**rpn-5 – PCI domain-containing protein, Caenorhabditis elegans**

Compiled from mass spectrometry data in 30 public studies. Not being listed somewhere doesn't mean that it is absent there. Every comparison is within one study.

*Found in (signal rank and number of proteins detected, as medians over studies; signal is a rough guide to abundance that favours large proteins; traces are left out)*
• young adult; rank 370 of 4900 (3 studies, 110 to 560)
• embryo; rank 250 of 1900 (1 study)
• whole animal; rank 450 of 4700 (4 studies, 330 to 920)
• gonad; rank 350 of 2500 (1 study)
• germline; rank 220 of 720 (1 study)
• whole organism; rank 520 of 3800 (7 studies, 320 to 1100)
• whole body; rank 530 of 3300 (8 studies, middle half 380 to 760)
• whole worm; rank 370 of 1400 (1 study)
• dauer larva; rank 700 of 3100 (1 study)
• larva; rank 780 of 3300 (1 study)
• intestine; rank 660 of 2100 (1 study)
• adult worm; rank 790 of 2100 (1 study)
• L4 larva; rank 800 of 1700 (1 study)

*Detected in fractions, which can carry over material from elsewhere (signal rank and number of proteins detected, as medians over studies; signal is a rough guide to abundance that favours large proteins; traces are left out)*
• whole-animal lysate, insoluble fraction; rank 280 of 2700 (1 study)
• whole animal, insoluble fraction; rank 370 of 3900 (1 study)
• whole-animal lysate, soluble fraction; rank 680 of 4000 (1 study)

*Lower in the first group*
• rpn-6 RNAi vs empty vector RNAi, in whole day 5 adult Caenorhabditis elegans worms: quantified only in Vector RNAi (n=3)

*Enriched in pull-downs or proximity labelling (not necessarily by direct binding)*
• anti-Lys48-linked polyubiquitin IP vs anti-FLAG control IP, in immunoprecipitates from wild-type Caenorhabditis elegans at day 5 of adulthood: 5.9x (n=3)

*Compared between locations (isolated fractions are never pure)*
• gonad vs intestine, single-worm tissue, in Caenorhabditis elegans: 2x higher (n=6)
• gonad vs intestine, tissue pooled from five worms, in Caenorhabditis elegans: 1.8x higher (n=4)
• gonad vs intestine, in Caenorhabditis elegans: 2.7x higher (n=3)